KIAA2013 – Uncharacterized protein KIAA2013 in Homo sapiens (entries 1 to 238 of 477)

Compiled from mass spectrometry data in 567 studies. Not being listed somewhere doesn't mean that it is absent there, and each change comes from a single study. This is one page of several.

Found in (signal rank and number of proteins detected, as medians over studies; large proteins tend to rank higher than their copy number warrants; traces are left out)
jejunal enterocytes | rank 1200 of 6200 (1 study)
intestinal epithelial cell monolayers | rank 1200 of 5500 (1 study)
intestinal organoid monolayers (Homo sapiens with microbial community) | rank 1400 of 6300 (1 study)
intestine | rank 890 of 2600 (1 study)
cardiac organoids | rank 1400 of 6600 (1 study)
jejunal enteroids | rank 1700 of 6700 (1 study)
jejunal mucosa | rank 1700 of 6400 (1 study)
KM12 cells | rank 1600 of 5500 (2 studies, 1200 to 2000)
enteroids | rank 1700 of 6300 (1 study)
OECM-1 cells | rank 1800 of 6700 (1 study)
prostate cancer organoids | rank 1900 of 7100 (1 study)
OV231 cells | rank 1900 of 7200 (1 study)
CD4+ CAR-T cells | rank 1600 of 5100 (1 study)
liver sinusoidal endothelial cells | rank 1800 of 6800 (1 study)
SK-MEL-28 cells | rank 1900 of 7000 (2 studies, 1800 to 2000)
cultured cancer cells | rank 2100 of 8300 (1 study)
PEO1 cells | rank 1900 of 6300 (1 study)
bone marrow mesenchymal progenitor cells | rank 1400 of 3500 (1 study)
hepatic stellate cells | rank 1900 of 6400 (1 study)
DAOY cells | rank 2100 of 7000 (1 study)
H441 cells | rank 2100 of 7600 (3 studies, 1700 to 3100)
exocrine pancreas parenchyma | rank 1900 of 5900 (1 study)
temporal artery | rank 1700 of 4200 (1 study)
occipital artery | rank 1700 of 4200 (1 study)
LS180 cells | rank 2700 of 11000 (1 study)
Huh7 cells (Homo sapiens with Severe acute respiratory syndrome coronavirus 2) | rank 2300 of 7600 (1 study)
granulosa cells | rank 1900 of 5200 (2 studies, 1800 to 2000)
colorectal tumor | rank 2400 of 8000 (2 studies, 1100 to 3800)
Huh7 cells (Homo sapiens with Dengue virus) | rank 1200 of 1800 (1 study)
colon organoids | rank 2000 of 5400 (2 studies, 1600 to 2400)
induced hepatocytes | rank 2100 of 5900 (1 study)
colon goblet cells | rank 2300 of 6800 (1 study)
H4 cells | rank 2000 of 5100 (1 study)
MKN45 cells | rank 1400 of 2400 (1 study)
KM12SM cells | rank 2300 of 6700 (1 study)
patient-derived tumoroids | rank 2300 of 6600 (1 study)
VM-Cub-1 cells | rank 1400 of 2400 (1 study)
sperm | rank 2000 of 5000 (4 studies, 1500 to 3400)
testis | rank 2200 of 5700 (1 study)
SaOS-2 cells | rank 2100 of 5400 (2 studies, 2000 to 2300)
NCH82 cells | rank 1500 of 2600 (1 study)
germinal vesicle oocytes | rank 2300 of 6000 (1 study)
bile duct | rank 2000 of 4600 (1 study)
Huh7 cells (Homo sapiens with SARS coronavirus) | rank 2400 of 6500 (1 study)
KM12C cells | rank 2400 of 6800 (1 study)
MUTZ-3 cells | rank 1900 of 4200 (1 study)
T-REx-293 cells | rank 2800 of 8900 (1 study)
iPSC-derived macrophages | rank 2500 of 7200 (2 studies, 1900 to 3200)
SW1463 cells | rank 2800 of 8600 (1 study)
HBLAK cells | rank 1500 of 2400 (1 study)
hepatocytes | rank 2200 of 5100 (3 studies, 1900 to 2900)
blood outgrowth endothelial cells | rank 2800 of 8300 (1 study)
Flp-In 293 cells | rank 2600 of 7700 (1 study)
3D bone model | rank 1700 of 3300 (1 study)
LNCaP cells | rank 2400 of 6100 (6 studies, 1700 to 4000)
1321N1 cells | rank 3200 of 11000 (1 study)
placenta barrier model | rank 2500 of 7000 (1 study)
articular chondrocytes | rank 2600 of 7200 (1 study)
LP-1 cells | rank 2800 of 8100 (1 study)
VL-17A cells | rank 2400 of 6100 (1 study)
trophectoderm-like cells | rank 2900 of 8600 (1 study)
HepG2 cells | rank 2600 of 7000 (16 studies, middle half 2000 to 3100)
SCaBER cells | rank 2300 of 5400 (1 study)
HEK293 Flp-In cells | rank 2900 of 8400 (1 study)
pluripotent stem cells | rank 2400 of 5600 (1 study)
limbal epithelial stem cells | rank 2000 of 4100 (1 study)
craniopharyngioma | rank 1900 of 3600 (1 study)
NUGC-4 cells | rank 1500 of 2300 (1 study)
dermal fibroblasts | rank 2500 of 5800 (5 studies, 1900 to 3900)
pancreatic stroma | rank 2400 of 5300 (1 study)
mesenchymal stem cells | rank 2700 of 6800 (1 study)
OVCAR-3 cells | rank 3100 of 8700 (2 studies, 1500 to 4600)
liver | rank 2300 of 4800 (8 studies, middle half 1600 to 2700)
transplanted colon organoids | rank 2300 of 4700 (1 study)
skin fibroblasts | rank 2400 of 5000 (2 studies, 2200 to 2600)
293T cells | rank 2900 of 7600 (1 study)
RH36 cells | rank 2200 of 4300 (1 study)
aortic endothelial cells | rank 3100 of 8600 (1 study)
293T cells (Homo sapiens with Severe acute respiratory syndrome coronavirus 2) | rank 2900 of 7600 (1 study)
NCI-H929 cells | rank 3100 of 8500 (1 study)
glioblastoma cells | rank 2700 of 6400 (3 studies, 1900 to 3100)
proximal tubular epithelial cells | rank 2700 of 6400 (1 study)
breast tumor | rank 2500 of 5700 (2 studies, 1900 to 3100)
Huh7 cells | rank 2900 of 7400 (9 studies, middle half 2600 to 3200)
Huh1 cells | rank 2600 of 5900 (2 studies, 2000 to 3100)
prostate tumor orthograft (Homo sapiens with Mus musculus) | rank 1800 of 3000 (1 study)
Merkel cell carcinoma xenograft tumor (Homo sapiens with Mus musculus) | rank 3500 of 11000 (1 study)
LS1034 cells | rank 3000 of 7900 (1 study)
prostate cancer cells | rank 3300 of 9600 (1 study)
U251 cells | rank 2500 of 5400 (3 studies, 2100 to 2600)
keratinocytes | rank 2300 of 4400 (2 studies, 2200 to 2300)
pancreatic stellate cells | rank 2200 of 4200 (1 study)
LS174T cells | rank 2700 of 6000 (1 study)
pancreas | rank 2700 of 6200 (3 studies, 2300 to 3100)
brain endothelial cells | rank 3200 of 8500 (1 study)
KM12L4a cells | rank 2600 of 5600 (1 study)
pancreatic islets | rank 2600 of 5800 (2 studies, 1900 to 3300)
GAMG cells | rank 3000 of 7400 (1 study)
AC16 cells | rank 2800 of 6500 (2 studies, 2500 to 3000)
kidney endothelial cells | rank 3200 of 8500 (1 study)
BT-549 cells | rank 2900 of 7000 (3 studies, 2800 to 3400)
cancer-associated fibroblasts | rank 2800 of 6400 (1 study)
Ewing sarcoma cells | rank 3000 of 7300 (1 study)
bladder cancer cell lines | rank 2400 of 4900 (1 study)
U-87 MG cells | rank 3100 of 7900 (2 studies, 3100 to 3200)
HEK293 cells | rank 3000 of 7100 (28 studies, middle half 2300 to 4200)
cardiac endothelial cells | rank 3200 of 8400 (1 study)
lung endothelial cells | rank 3200 of 8500 (1 study)
liver endothelial cells | rank 3300 of 8400 (1 study)
AGS cells | rank 2900 of 6500 (2 studies)
NCI-H660 cells | rank 3500 of 9500 (1 study)
LNCaP AI cells | rank 2900 of 6700 (1 study)
N/TERT-1 keratinocytes | rank 3000 of 6900 (1 study)
QBI-293 cells | rank 3000 of 7000 (1 study)
HMC3 cells | rank 3200 of 8100 (2 studies, 2200 to 4300)
OE33 cells | rank 2700 of 5500 (1 study)
bone marrow stromal stem cells | rank 2200 of 3700 (1 study)
gastric cancer cell lines | rank 3100 of 7500 (1 study)
organotypic epidermis | rank 3000 of 6700 (1 study)
colon | rank 2400 of 4400 (4 studies, 810 to 3700)
Huh7 cells (Homo sapiens with MERS coronavirus) | rank 3000 of 6900 (1 study)
skin tumor | rank 3000 of 6500 (1 study)
SU.86.86 cells | rank 3300 of 7900 (1 study)
iPSC-derived astrocytes | rank 3100 of 6900 (2 studies, 2500 to 3600)
TT cells | rank 3300 of 8100 (1 study)
thoracic aorta | rank 3100 of 6800 (1 study)
OPM-2 cells | rank 3400 of 8100 (1 study)
valve interstitial cells | rank 3200 of 7600 (1 study)
Ramos cells | rank 3100 of 6700 (2 studies, 2200 to 3900)
colorectal cancer organoids | rank 3000 of 6400 (1 study)
SK-OV-3 cells | rank 2600 of 4800 (1 study)
pancreatic duct-like organoids | rank 2400 of 4200 (1 study)
Caco-2 cells | rank 2700 of 5200 (3 studies, 2600 to 3600)
CD4+ T cells | rank 3300 of 7700 (2 studies, 2400 to 4200)
ML-2 cells | rank 2900 of 5800 (1 study)
bronchoalveolar lavage fluid | rank 2600 of 4600 (1 study)
DKFZ-BT66 cells | rank 2900 of 5700 (1 study)
differentiated neural progenitor cells | rank 2900 of 5900 (1 study)
RD cells | rank 3300 of 7700 (2 studies, 2300 to 4400)
iPSC-derived neurons | rank 3300 of 7400 (2 studies, 2200 to 4400)
Hs 578T cells | rank 2900 of 5800 (1 study)
CD8+ CAR-T cells | rank 3100 of 6400 (1 study)
MCF7 cells | rank 3200 of 7000 (14 studies, middle half 3000 to 3500)
JJN-3 cells | rank 3600 of 8400 (1 study)
BLM cells | rank 3400 of 7700 (1 study)
HCT116 cells | rank 3100 of 6300 (21 studies, middle half 2400 to 3500)
D283 Med cells | rank 3800 of 9600 (1 study)
HAP1 cells | rank 3300 of 7100 (9 studies, middle half 2600 to 3800)
HL-60 cells | rank 3000 of 5700 (3 studies, 2500 to 3800)
SCC-25 cells | rank 2200 of 3300 (1 study)
tumor pericytes | rank 2900 of 5600 (1 study)
Expi293F cells | rank 2300 of 3400 (1 study)
Calu-3 cells | rank 3400 of 7400 (2 studies, 3000 to 3800)
lung adenocarcinoma cells | rank 3400 of 7100 (2 studies, 2500 to 4200)
SK-MEL-2 cells | rank 3600 of 8000 (1 study)
cultured adipocytes | rank 3100 of 6000 (1 study)
K029A cells | rank 3200 of 6600 (1 study)
peripheral blood leukemia cells | rank 3000 of 5600 (3 studies, 3000 to 3500)
Mono-Mac-6 cells | rank 3100 of 6000 (1 study)
hepatocyte spheroids | rank 2400 of 3700 (1 study)
LX-2 cells | rank 3400 of 7300 (2 studies, 3000 to 3800)
U937 cells | rank 3100 of 5800 (3 studies, 3000 to 3500)
skin | rank 2300 of 3400 (1 study)
bone marrow mesenchymal stem cells | rank 3000 of 5500 (2 studies, 2300 to 3700)
MIA PaCa-2 cells | rank 3300 of 6800 (5 studies, 2800 to 3900)
lymphoma cell lines | rank 3900 of 9100 (1 study)
LPS141 cells | rank 3700 of 8200 (1 study)
Caco-2 cells (Homo sapiens with Severe acute respiratory syndrome coronavirus 2) | rank 3100 of 5900 (2 studies, 2700 to 3600)
DLD-1 cells | rank 3600 of 7800 (4 studies, 1100 to 4200)
MM6 cells | rank 3100 of 5900 (1 study)
pericytes | rank 3300 of 6500 (1 study)
iPSC-derived midbrain progenitor cells | rank 3400 of 6700 (1 study)
ileum | rank 2500 of 3500 (1 study)
NB4 cells | rank 3200 of 6000 (1 study)
NCI-H1975 cells | rank 3700 of 7900 (1 study)
HMy2.C1R cells | rank 3600 of 7700 (1 study)
brain microvascular endothelial cells | rank 2900 of 4700 (4 studies, 2600 to 3200)
colon mucosa | rank 2800 of 4600 (2 studies, 2700 to 2900)
EBC-1 cells | rank 3500 of 7100 (1 study)
fibroblasts (Homo sapiens with Human betaherpesvirus 5) | rank 3400 of 6900 (1 study)
PeTa cells | rank 2500 of 3700 (1 study)
HepAD38 cells | rank 2800 of 4400 (1 study)
RKO cells | rank 3500 of 7000 (5 studies, 3300 to 4700)
endothelial colony forming cells | rank 3800 of 8300 (1 study)
22Rv1 cells | rank 3100 of 5600 (6 studies, 1100 to 3800)
HCCLM3 cells | rank 3200 of 5800 (1 study)
mesangial cells | rank 3500 of 6800 (1 study)
peripheral blood AML blasts | rank 3100 of 5500 (1 study)
THP-1 cells (Homo sapiens with Semliki Forest virus) | rank 3000 of 4900 (1 study)
SK-MEL-147 cells | rank 3800 of 8000 (1 study)
THP-1 cells | rank 3000 of 5100 (5 studies, 2200 to 3500)
RPMI-8226 cells | rank 3300 of 6200 (2 studies, 3100 to 3600)
monocyte-derived macrophages | rank 3200 of 5800 (5 studies, 2200 to 3800)
H460 cells | rank 3500 of 6500 (1 study)
THP-1 macrophages | rank 3200 of 5500 (5 studies, 3000 to 4800)
iPSC-derived endothelial cells | rank 3500 of 6700 (1 study)
LM3 cells | rank 3100 of 5300 (1 study)
BT-474 cells | rank 3700 of 7300 (2 studies, 2800 to 4500)
HaCaT cells | rank 4100 of 9000 (2 studies, 3300 to 4900)
Calu-3 cells (Homo sapiens with Severe acute respiratory syndrome coronavirus 2) | rank 3700 of 7400 (3 studies, 3400 to 5100)
hESC-derived organoids | rank 3600 of 7200 (1 study)
KYSE-270 cells | rank 3900 of 8300 (1 study)
MCF7 and T47D cells | rank 3700 of 7400 (1 study)
A673 cells | rank 3300 of 5900 (2 studies, 3000 to 3700)
HSMM-C3 cells | rank 2800 of 4100 (1 study)
MM.1S cells | rank 3600 of 6800 (3 studies, 3500 to 5200)
WaGa cells (Homo sapiens with Merkel cell polyomavirus) | rank 2800 of 4200 (1 study)
colorectal adenoma | rank 3100 of 5200 (2 studies, 2700 to 3500)
MOLM-13 cells | rank 3800 of 7600 (2 studies, 3700 to 3900)
microglia | rank 3700 of 7200 (1 study)
SH-SY5Y cells | rank 4000 of 8400 (9 studies, middle half 3500 to 4900)
Jurkat cells | rank 3900 of 7900 (4 studies, 3500 to 4100)
PLB-985 cells | rank 3400 of 5900 (1 study)
HUVEC | rank 3800 of 7500 (4 studies, 2200 to 4900)
MEG-01 cells | rank 3700 of 7300 (2 studies, 3200 to 4200)
kidney | rank 2900 of 4500 (1 study)
NCI-H1568 cells | rank 3700 of 7200 (1 study)
diffuse intrinsic pontine glioma cells | rank 2800 of 4100 (1 study)
pericytes (Homo sapiens with Severe acute respiratory syndrome coronavirus 2) | rank 3500 of 6500 (1 study)
acute myeloid leukemia cells | rank 2900 of 4300 (1 study)
HT-1080 cells | rank 3600 of 6600 (4 studies, 2400 to 4500)
neural stem cells | rank 4000 of 8400 (2 studies, 3500 to 4500)
rectal cancer | rank 2800 of 4000 (1 study)
NCI-H2030 cells | rank 3900 of 7900 (1 study)
blood platelets | rank 2800 of 4100 (1 study)
Mast97 cells | rank 4100 of 8700 (1 study)
melanoma | rank 3800 of 7400 (2 studies, 2900 to 4700)
HLE-B3 cells | rank 3000 of 4600 (1 study)
gingival fibroblasts (Homo sapiens with Human alphaherpesvirus 1) | rank 3200 of 5200 (1 study)
kidney cortex | rank 3500 of 6200 (1 study)
SKOV3-IP1 cells | rank 3600 of 6300 (1 study)
T cells | rank 3200 of 5100 (1 study)
osteoblasts | rank 3800 of 7100 (1 study)
A431 cells | rank 4000 of 7900 (3 studies, 2900 to 4700)
pericytes (Homo sapiens with Human immunodeficiency virus 1 with Severe acute respiratory syndrome coronavirus 2) | rank 3600 of 6500 (1 study)
HT-29 cells | rank 4100 of 8300 (4 studies, 3500 to 4400)
H1299 cells | rank 3900 of 7500 (2 studies, 3600 to 4200)
head and neck squamous cell carcinoma tumor | rank 4300 of 9200 (1 study)